## METTL1 knockout versus control clones of a human prostate cancer cell line: whole-cell proteome

METTL1, working with its partner WDR4, adds N7-methylguanosine (m7G) to transfer RNAs. This modification stabilises tRNAs, and losing it can promote tRNA cleavage into small fragments that influence translation. METTL1 was disrupted by CRISPR-Cas9 in a human prostate cancer cell line, and single-cell knockout clones were compared with Cas9-only control clones.

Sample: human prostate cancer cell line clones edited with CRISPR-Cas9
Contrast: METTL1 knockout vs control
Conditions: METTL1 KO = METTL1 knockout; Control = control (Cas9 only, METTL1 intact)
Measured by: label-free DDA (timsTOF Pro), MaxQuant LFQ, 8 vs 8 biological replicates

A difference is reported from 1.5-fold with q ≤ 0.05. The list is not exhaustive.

Of 2013 proteins compared, 15 were higher and 15 lower in “METTL1 KO” than in “Control”.

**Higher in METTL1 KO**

| gene name | name | fold change | replicates agreeing |
| --- | --- | --- | --- |
| ZBTB1 | Zinc finger and BTB domain-containing protein 1 | 32-fold | 4/4 |
| PCSK1N | ProSAAS | 6.8-fold | 7/7 |
| CWC15 | Spliceosome-associated protein CWC15 homolog | 5-fold | 2/2 |
| AKAP12 | A-kinase anchor protein 12 | 3.8-fold | 8/8 |
| GRIPAP1 | GRIP1-associated protein 1 | 3.7-fold | 8/8 |
| ITGA2 | Integrin alpha-2 | 3.3-fold | 8/8 |
| GDF15 | Growth/differentiation factor 15 | 2.6-fold | 8/8 |
| CD55 | Complement decay-accelerating factor | 2.2-fold | 8/8 |
| H1-0 | Histone H1.0 | 1.9-fold | 8/8 |
| ZNF503 | Zinc finger protein 503 | 1.9-fold | 8/8 |
| PSAP | Prosaposin | 1.7-fold | 8/8 |
| LTBP1 | Latent-transforming growth factor beta-binding protein 1 | 1.7-fold | 8/8 |
| GRN | Progranulin | 1.6-fold | 8/8 |
| NDUFV2 | NADH dehydrogenase [ubiquinone] flavoprotein 2, mitochondrial | 1.5-fold | 8/8 |
| ANXA11 | Annexin A11 | 1.5-fold | 8/8 |

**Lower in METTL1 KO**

| gene | name | fold change | replicates agreeing |
| --- | --- | --- | --- |
| S100A4 | Protein S100-A4 | 13-fold | 5/5 |
| CDC20 | Cell division cycle protein 20 homolog | 4.5-fold | 6/6 |
| FAM83D | Protein FAM83D | 3.4-fold | 3/3 |
| RACGAP1 | Rac GTPase-activating protein 1 | 3-fold | 8/8 |
| RPS5 | Small ribosomal subunit protein uS7 | 2.6-fold | 7/7 |
| ACP1 | Low molecular weight phosphotyrosine protein phosphatase | 2.4-fold | 5/5 |
| ID1 | DNA-binding protein inhibitor ID-1 | 2.4-fold | 8/8 |
| PSMB5 | Proteasome subunit beta type-5 | 2-fold | 8/8 |
| RPL12 | Large ribosomal subunit protein uL11 | 1.9-fold | 8/8 |
| MCM6 | DNA replication licensing factor MCM6 | 1.8-fold | 8/8 |
| RPL11 | Large ribosomal subunit protein uL5 | 1.8-fold | 8/8 |
| RPS28 | Small ribosomal subunit protein eS28 | 1.8-fold | 8/8 |
| LDHA | L-lactate dehydrogenase A chain | 1.6-fold | 8/8 |
| FSCN1 | Fascin | 1.6-fold | 8/8 |
| PHGDH | D-3-phosphoglycerate dehydrogenase | 1.5-fold | 8/8 |

Several proteins tied to mitosis and DNA replication are lower in the knockout clones, including CDC20, RACGAP1, FAM83D and MCM6. This fits slower proliferation. Secreted or lysosomal proteins such as GDF15, prosaposin and progranulin are higher. Each group consists of independently derived clones, so some clone-specific differences, such as the large drop in S100A4, may reflect clonal variation as well as METTL1 loss.